Chlamydomonas reinhardtii CHLRE_10g424250v5 (Uncharacterized protein)

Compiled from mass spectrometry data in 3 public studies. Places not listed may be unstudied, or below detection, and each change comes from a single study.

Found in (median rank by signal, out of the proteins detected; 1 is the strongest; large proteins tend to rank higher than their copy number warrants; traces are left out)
- cultured cells [#3700 of 11000 (1 study)]

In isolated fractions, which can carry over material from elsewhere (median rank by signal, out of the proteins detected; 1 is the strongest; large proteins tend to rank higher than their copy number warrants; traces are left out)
- cultured cells, cilia [#76 of 820 (1 study)]
- cilia [#320 of 1100 (1 study)]